Protein content of microdissected hippocampal CA1 tissue from young male rats (1 to 317 of 4766)

The CA1 region was cut from hippocampal slices of four-week-old male rats and microdissected on a cold plate in the presence of cycloheximide, which freezes ribosomes on their mRNAs. The dissection separates the layer of neuronal cell bodies from the neuropil, which is made of dendrites, axons and synapses where local protein synthesis takes place. The samples here may combine these CA1 compartments, so the list describes hippocampal CA1 tissue broadly.

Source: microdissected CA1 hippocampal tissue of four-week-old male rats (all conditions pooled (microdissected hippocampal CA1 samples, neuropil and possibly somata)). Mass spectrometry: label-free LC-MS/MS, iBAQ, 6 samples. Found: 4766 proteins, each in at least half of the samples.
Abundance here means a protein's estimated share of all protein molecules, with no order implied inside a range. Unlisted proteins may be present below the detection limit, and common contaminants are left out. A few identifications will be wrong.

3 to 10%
Actb (Actin, cytoplasmic 1); Tmsb4x (Thymosin beta-4); Tuba1a/Tuba3a (Tubulin alpha-1A chain); Tubb4b (Tubulin beta-4B chain).

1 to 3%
Atp1b1 (Sodium/potassium-transporting ATPase subunit beta-1); Calm3/Calm2/Calm1 (Calmodulin-3); Camk2a (Calcium/calmodulin-dependent protein kinase type II subunit alpha); Fkbp1a (Peptidyl-prolyl cis-trans isomerase FKBP1A); Gapdh (Glyceraldehyde-3-phosphate dehydrogenase); Ppia (Peptidyl-prolyl cis-trans isomerase A); Tubb2a (Tubulin beta-2A chain).

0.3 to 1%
A0A0G2JSV6; Aldoa (Fructose-bisphosphate aldolase A); Aldoc (Fructose-bisphosphate aldolase C); Atp1a3 (Sodium/potassium-transporting ATPase subunit alpha-3); Atp5f1a (ATP synthase F(1) complex subunit alpha, mitochondrial); Atp5f1b (ATP synthase F(1) complex catalytic subunit beta, mitochondrial); Basp1 (Brain acid soluble protein 1); Cfl1 (Cofilin-1); Ckb (Creatine kinase B-type); Cplx2 (Complexin-2); Dpysl2 (Dihydropyrimidinase-related protein 2); Eno1 (Alpha-enolase); Eno2 (Gamma-enolase); Gnao1 (Guanine nucleotide-binding protein G(o) subunit alpha); Gnb1 (Guanine nucleotide-binding protein G(I)/G(S)/G(T) subunit beta-1); H2ac18 (Histone H2A type 2-A); H4c2 (Histone H4); Hspa8 (Heat shock cognate 71 kDa protein); Ldha (L-lactate dehydrogenase A chain); Mbp (Myelin basic protein); Mdh1 (Malate dehydrogenase, cytoplasmic); Mdh2 (Malate dehydrogenase, mitochondrial); Pebp1 (Phosphatidylethanolamine-binding protein 1); Pgam1 (Phosphoglycerate mutase 1); Pkm (Pyruvate kinase PKM).
Slc1a2 (Excitatory amino acid transporter 2); Slc25a5 (ADP/ATP translocase 2); Snap25 (Synaptosomal-associated protein 25); Snca (Alpha-synuclein); Tpi1 (Triosephosphate isomerase); Uchl1 (Ubiquitin carboxyl-terminal hydrolase isozyme L1); Vamp2 (Vesicle-associated membrane protein 2); Vdac1 (Non-selective voltage-gated ion channel VDAC1); Ywhae (14-3-3 protein epsilon); Ywhaz (14-3-3 protein zeta/delta).

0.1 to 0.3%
A0A0G2K1L8; Aco2 (Aconitate hydratase, mitochondrial); Actr2 (Actin-related protein 2); Arf1 (ADP-ribosylation factor 1); Arhgdia (Rho GDP-dissociation inhibitor 1); Arpc1a (Actin-related protein 2/3 complex subunit 1A); Arpc3 (Actin-related protein 2/3 complex subunit 3); Arpc4; Atp2b1 (Plasma membrane calcium-transporting ATPase 1); Atp5f1c (ATP synthase F(1) complex subunit gamma, mitochondrial); Atp5f1d (ATP synthase F(1) complex subunit delta, mitochondrial); Atp5me (ATP synthase F(0) complex subunit e, mitochondrial); Atp5mf (ATP synthase F(0) complex subunit f, mitochondrial); Atp5mg (ATP synthase F(0) complex subunit g, mitochondrial); Atp5mk (ATP synthase F(0) complex subunit k, mitochondrial); Atp5pd (ATP synthase peripheral stalk subunit d, mitochondrial); Atp5pf (ATP synthase peripheral stalk subunit F6, mitochondrial); Atp5po (ATP synthase peripheral stalk subunit OSCP, mitochondrial); Atp6v0a1 (V-type proton ATPase 116 kDa subunit a 1); Atp6v1a (V-type proton ATPase catalytic subunit A); Atp6v1b2 (V-type proton ATPase subunit B, brain isoform); Atp6v1e1 (V-type proton ATPase subunit E 1); Atp6v1g2 (V-type proton ATPase subunit G); Camk2b (Calcium/calmodulin-dependent protein kinase type II subunit beta); Camkv (CaM kinase-like vesicle-associated protein).
Capza2 (F-actin-capping protein subunit alpha-2); Capzb (F-actin-capping protein subunit beta); Cend1 (Cell cycle exit and neuronal differentiation protein 1); Cisd1 (CDGSH iron-sulfur domain-containing protein 1); Ckmt1 (Creatine kinase U-type, mitochondrial); Cltc (Clathrin heavy chain 1); Cotl1 (Coactosin-like protein); COX2 (Cytochrome c oxidase subunit 2); Cox4i1 (Cytochrome c oxidase subunit 4 isoform 1, mitochondrial); Cox5a (Cytochrome c oxidase subunit 5A, mitochondrial); Cox5b (Cytochrome c oxidase subunit 5B, mitochondrial); Cox6b1; Cox6c2 (Cytochrome c oxidase subunit 6C-2); Cox7a2 (Cytochrome c oxidase subunit 7A2, mitochondrial); Crmp1 (Dihydropyrimidinase-related protein 1); Crym (Ketimine reductase mu-crystallin); Cs (Citrate synthase, mitochondrial); Cycs (Cytochrome c, somatic); Dbi (Acyl-CoA-binding protein); Dnm1 (Dynamin-1); Dpysl3 (Dihydropyrimidinase-related protein 3); Dpysl5 (Dihydropyrimidinase-related protein 5); Dynll1 (Dynein light chain 1, cytoplasmic); DYNLL2 (Dynein light chain 2, cytoplasmic); Eef1a1 (Elongation factor 1-alpha 1).
Fabp5 (Fatty acid-binding protein 5); Fabp7 (Fatty acid-binding protein, brain); Gap43 (Neuromodulin); Gdi1 (Rab GDP dissociation inhibitor alpha); Gfap (Glial fibrillary acidic protein); Glud1 (Glutamate dehydrogenase 1, mitochondrial); Glul (Glutamine synthetase); Gnai2 (Guanine nucleotide-binding protein G(i) subunit alpha-2); Gnb2 (Guanine nucleotide-binding protein G(I)/G(S)/G(T) subunit beta-2); Gng2 (Guanine nucleotide-binding protein subunit gamma); Got1 (Aspartate aminotransferase, cytoplasmic); Got2 (Aspartate aminotransferase, mitochondrial); Gpi (Glucose-6-phosphate isomerase); Gpm6a (Neuronal membrane glycoprotein M6-a); H1f2 (H1.2 linker histone, cluster member); H3-3b (Histone H3.3); Hint1 (Adenosine 5'-monophosphoramidase HINT1); Hist1h2bl (Histone H2B type 1); Hk1 (Hexokinase-1); Hnrnpa2b1 (Heterogeneous nuclear ribonucleoproteins A2/B1); Hpca (Neuron-specific calcium-binding protein hippocalcin); Hsp90aa1 (Heat shock protein HSP 90-alpha); Hsp90ab1 (Heat shock protein HSP 90-beta); Hspd1 (60 kDa heat shock protein, mitochondrial); Hspe1 (10 kDa heat shock protein, mitochondrial).
Idh3a (Isocitrate dehydrogenase [NAD] subunit alpha, mitochondrial); Ldhb (L-lactate dehydrogenase B chain); LOC685596 (Cytochrome b-c1 complex subunit 7); Map2 (Microtubule-associated protein 2); Mapt (Microtubule-associated protein tau); Mgst3 (Microsomal glutathione S-transferase 3); Mif (Macrophage migration inhibitory factor); Mtpn (Myotrophin); Ndufa3 (NADH dehydrogenase [ubiquinone] 1 alpha subcomplex subunit 3); Nme1 (Nucleoside diphosphate kinase A); Nptn (Neuroplastin); Nrgn (Neurogranin); Nsf (Vesicle-fusing ATPase); Pacsin1 (Protein kinase C and casein kinase substrate in neurons protein 1); Park7 (Parkinson disease protein 7 homolog); Pfn1 (Profilin-1); Pfn2 (Profilin-2); Pgk1 (Phosphoglycerate kinase 1); Plp1 (Myelin proteolipid protein); Ppp3ca (Protein phosphatase 3 catalytic subunit alpha); Ppp3r1 (Calcineurin subunit B type 1); Prdx2 (Peroxiredoxin-2); Prdx5 (Peroxiredoxin-5, mitochondrial); Prdx6 (Peroxiredoxin-6); Prkcg (Protein kinase C gamma type).
Rab3a (Ras-related protein Rab-3A); Rab6b (Ras-related protein Rab-6B); Rac1 (Ras-related C3 botulinum toxin substrate 1); Rps27a/Uba52/Ubb/… (Ubiquitin-ribosomal protein eS31 fusion protein); S100b (Protein S100-B); Sh3gl2 (Endophilin-A1); Slc25a3 (Solute carrier family 25 member 3); Slc25a4 (ADP/ATP translocase 1); Sncb (Beta-synuclein); Sptan1 (Spectrin alpha chain, non-erythrocytic 1); Stx1b (Syntaxin-1B); Stxbp1 (Syntaxin-binding protein 1); Syn1 (Synapsin-1); Syn2 (Synapsin-2); Syp (Synaptophysin); Syt1 (Synaptotagmin-1); Thy1 (Thy-1 membrane glycoprotein); Tmsb10 (Thymosin beta-10); Tuba1b (Tubulin alpha-1B chain); Tubb3 (Tubulin beta-3 chain); Tubb5 (Tubulin beta-5 chain); Uqcrc1 (Cytochrome b-c1 complex subunit 1, mitochondrial); Uqcrc2 (Cytochrome b-c1 complex subunit 2, mitochondrial); Vdac2 (Non-selective voltage-gated ion channel VDAC2); Vdac3 (Non-selective voltage-gated ion channel VDAC3).
Wdr1 (WD repeat-containing protein 1); Ywhab (14-3-3 protein beta/alpha); Ywhag (14-3-3 protein gamma); Ywhah (14-3-3 protein eta); Ywhaq (14-3-3 protein theta).

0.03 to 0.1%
A0A0G2JUX5; Acat1 (Acetyl-CoA acetyltransferase, mitochondrial); Acot7 (Cytosolic acyl coenzyme A thioester hydrolase); Actr3 (Actin-related protein 3); Add1 (Alpha-adducin); Amph (Amphiphysin); Ap2a1 (AP-2 complex subunit alpha); Ap2b1 (AP-2 complex subunit beta); Ap2m1 (AP-2 complex subunit mu); Ap2s1 (AP-2 complex subunit sigma); Apoe (Apolipoprotein E); Aqp4 (Aquaporin-4); Arpc2 (Actin-related protein 2/3 complex subunit 2); Arpc5 (Actin-related protein 2/3 complex subunit 5); Atp1a2 (Sodium/potassium-transporting ATPase subunit alpha-2); Atp1b2 (Sodium/potassium-transporting ATPase subunit beta-2); Atp2a2 (Sarcoplasmic/endoplasmic reticulum calcium ATPase 2).
Atp5f1e (ATP synthase F(1) complex subunit epsilon, mitochondrial); Atp5pb (ATP synthase peripheral stalk subunit b, mitochondrial); Atp6v0d1 (V-type proton ATPase subunit); Atp6v1f (V-type proton ATPase subunit F); Atp6v1h (V-type proton ATPase subunit H); Cacng8 (Voltage-dependent calcium channel gamma-8 subunit); Cadm2 (Cell adhesion molecule 2); Calr (Calreticulin); Cap1 (Adenylyl cyclase-associated protein 1); Cd81 (CD81 antigen); Cdc42 (Cell division control protein 42 homolog); Cltb (Clathrin light chain B); Cnp (2',3'-cyclic-nucleotide 3'-phosphodiesterase); Cnrip1 (CB1 cannabinoid receptor-interacting protein 1); Cntn1 (Contactin-1); Coro1a (Coronin-1A); Cox6a1 (Cytochrome c oxidase subunit 6A1, mitochondrial).
Cplx1 (Complexin-1); Cpne6 (Copine-6); Dbn1 (Drebrin); Dlat (Dihydrolipoyllysine-residue acetyltransferase component of pyruvate dehydrogenase complex, mitochondrial); Dld (Dihydrolipoyl dehydrogenase, mitochondrial); Dnajc5 (DnaJ homolog subfamily C member 5); Dstn (Destrin); Eif5a (Eukaryotic translation initiation factor 5A-1); Fscn1 (Fascin); Gda (Guanine deaminase); Glo1 (Lactoylglutathione lyase); Gmfb (Glia maturation factor beta); Gng3 (Guanine nucleotide-binding protein subunit gamma); Gpm6b (Glycoprotein m6b); Gria2 (Glutamate receptor); Gstm7 (Glutathione S-transferase Mu 7); Hnrnpk (Heterogeneous nuclear ribonucleoprotein K).
Hspa5 (Endoplasmic reticulum chaperone BiP); Idh3B (Isocitrate dehydrogenase [NAD] subunit beta, mitochondrial); Idh3g (Isocitrate dehydrogenase [NAD] subunit gamma 1, mitochondrial); LOC682489; Lsamp (Limbic system-associated membrane protein); Ly6h (Lymphocyte antigen 6H); Mal2 (MAL2A); Map1a (Microtubule-associated protein 1A); Map1lc3a (Microtubule-associated protein 1 light chain 3 alpha); Map1lc3b (Microtubule-associated protein 1 light chain 3 beta); Mapk1 (Mitogen-activated protein kinase 1); Myl6 (Myosin light polypeptide 6); Napa (Alpha-soluble NSF attachment protein); Napb (Beta-soluble NSF attachment protein); Napg (Gamma-soluble NSF attachment protein); Ncam1 (Neural cell adhesion molecule 1); Ncdn (Neurochondrin).
Ndrg2 (Protein NDRG2); Ndufa12 (NADH dehydrogenase [ubiquinone] 1 alpha subcomplex subunit 12); Ndufa13 (NADH dehydrogenase [ubiquinone] 1 alpha subcomplex subunit 13); Ndufa4; Ndufa8 (NADH dehydrogenase [ubiquinone] 1 alpha subcomplex subunit 8); Ndufb10 (NADH dehydrogenase [ubiquinone] 1 beta subcomplex subunit 10); Ndufb4 (NADH dehydrogenase [ubiquinone] 1 beta subcomplex subunit 4); Ndufb9 (NADH dehydrogenase [ubiquinone] 1 beta subcomplex subunit 9); Ndufs1 (NADH-ubiquinone oxidoreductase 75 kDa subunit, mitochondrial); Ndufs5 (NADH dehydrogenase [ubiquinone] iron-sulfur protein 5); Ndufs6 (NADH dehydrogenase [ubiquinone] iron-sulfur protein 6, mitochondrial); Ndufv1 (NADH dehydrogenase [ubiquinone] flavoprotein 1, mitochondrial); Nme2 (Nucleoside diphosphate kinase B); Opcml (Opioid-binding protein/cell adhesion molecule); Otub1 (Ubiquitin thioesterase OTUB1); P56571 (ES1 protein homolog, mitochondrial); Pdha1 (Pyruvate dehydrogenase E1 component subunit alpha, somatic form, mitochondrial).
Pdhb (Pyruvate dehydrogenase E1 component subunit beta, mitochondrial); Pdia3 (Protein disulfide-isomerase A3); Pea15 (Astrocytic phosphoprotein PEA-15); Pfkm (ATP-dependent 6-phosphofructokinase, muscle type); Ppp1ca (Serine/threonine-protein phosphatase PP1-alpha catalytic subunit); Ppp2ca (Serine/threonine-protein phosphatase 2A catalytic subunit alpha isoform); Ppp2r1a (Protein phosphatase 2 scaffold subunit A alpha); Prdx1 (Peroxiredoxin-1); Prkcb (Protein kinase C beta type); Prrt1 (Proline-rich transmembrane protein 1); Ptges3 (Prostaglandin E synthase 3); Rab11b (Ras-related protein Rab-11B); Rab14 (Ras-related protein Rab-14); Rab1b (Ras-related protein Rab-1B); Rab2a (small monomeric GTPase); Rala (Ras-related protein Ral-A); Ran/Rasl2-9 (GTP-binding nuclear protein Ran).
Rap1b (Ras-related protein Rap-1b); Rhoa (Transforming protein RhoA); Rpl18 (Large ribosomal subunit protein eL18); Rpl7a (Large ribosomal subunit protein eL8); Rplp2 (Large ribosomal subunit protein P2); Rps12 (Small ribosomal subunit protein eS12); Rps14 (Small ribosomal subunit protein uS11); Rps8 (Small ribosomal subunit protein eS8); Scamp5 (Secretory carrier-associated membrane protein 5); Sdha (Succinate dehydrogenase [ubiquinone] flavoprotein subunit, mitochondrial); Septin11 (Septin-11); Septin5 (Septin-5); Septin7 (Septin-7); Slc17a7 (Vesicular glutamate transporter 1); Slc1a3 (Excitatory amino acid transporter 1); Slc25a11 (Mitochondrial 2-oxoglutarate/malate carrier protein); Slc25a12 (Electrogenic aspartate/glutamate antiporter SLC25A12, mitochondrial).
Slc25a22 (Mitochondrial glutamate carrier 1); Snap91 (Clathrin coat assembly protein AP180); Sod2 (Superoxide dismutase [Mn], mitochondrial); Sptbn1 (Spectrin beta chain); Sptbn2 (Spectrin beta chain, non-erythrocytic 2); Stx1a (Syntaxin-1A); Suclg1 (Succinate--CoA ligase [ADP/GDP-forming] subunit alpha, mitochondrial); Sumo2 (Small ubiquitin-related modifier 2); Syngr1 (Synaptogyrin-1); Tagln3 (Transgelin-3); Tkt (Transketolase); Tpm3 (Tropomyosin alpha-3 chain); Tppp (Tubulin polymerization-promoting protein); Tpt1 (Translationally-controlled tumor protein); Tuba4a (Tubulin alpha-4A chain); Tubb2b (Tubulin beta-2B chain); Tubb4a.
Txn (Thioredoxin); Ube2n (Ubiquitin-conjugating enzyme E2 N); Uqcrfs1 (Cytochrome b-c1 complex subunit Rieske, mitochondrial); Uqcrq (Cytochrome b-c1 complex subunit 8); Vsnl1 (Visinin-like protein 1).

Besides actin, tubulins and glycolytic enzymes, the top of the list holds many synaptic proteins such as CaMKII alpha, which is abundant in CA1 dendrites and spines, and the presynaptic proteins alpha-synuclein, synaptobrevin-2 (Vamp2), SNAP-25 and complexin-2. Glial proteins also rank high, including the astrocytic glutamate transporter Slc1a2, glutamine synthetase and myelin basic protein. The six replicates are technical repeat runs of fewer biological samples.